## Caenorhabditis elegans C23G10.8 (NADAR domain-containing protein)

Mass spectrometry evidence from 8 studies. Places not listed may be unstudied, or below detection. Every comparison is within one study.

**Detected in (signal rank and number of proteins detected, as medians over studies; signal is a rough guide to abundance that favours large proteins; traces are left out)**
* dauer larva: #2000 of 3100 (1 study)
* L4 larva: #2800 of 6000 (1 study)
* larva: #2300 of 3300 (1 study)
* young adult: #2900 of 5200 (2 studies, 2700 to 3100)
* whole body: #3300 of 5100 (3 studies, 2200 to 3600)

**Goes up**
* insoluble fraction of lysate from non-synchronized hsp-17 deletion Caenorhabditis elegans heated at 37 °C; added Sip1 vs no added chaperone: 2.4x (n=4)

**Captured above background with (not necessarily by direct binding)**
* anti-GFP pull-downs from RNase-treated embryo extracts of C. elegans expressing SUT-1::GFP; SUT-1::GFP pull-down vs control beads, RNase-treated extract: 71x (n=3)